Caenorhabditis elegans dpy-31, Zinc metalloproteinase dpy-31

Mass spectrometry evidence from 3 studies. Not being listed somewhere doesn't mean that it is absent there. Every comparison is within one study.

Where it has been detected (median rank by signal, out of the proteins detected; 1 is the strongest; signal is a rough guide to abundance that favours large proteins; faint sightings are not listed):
- L4 larva — no. 2800 of 6000 (1 study)
- whole body — no. 2700 of 5000 (2 studies, 2400 to 3000)

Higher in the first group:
- whole adult Caenorhabditis elegans worms fed E. coli HT115; adult day 12 vs adult day 2, both control RNAi: 1.6x (n=5)

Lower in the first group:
- whole adult Caenorhabditis elegans worms fed E. coli HT115; tif-1A RNAi vs control RNAi at adult day 12: 1.6x (n=5)